# FA 12:1;DC

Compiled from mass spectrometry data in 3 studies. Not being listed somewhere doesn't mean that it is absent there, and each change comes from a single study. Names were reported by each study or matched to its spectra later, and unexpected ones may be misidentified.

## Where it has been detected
blood plasma (Mus musculus) — 2 studies
blood serum (Homo sapiens) — 1 study
blood serum (Homo sapiens with Plasmodium falciparum) — 1 study
feces (Mus musculus) — 1 study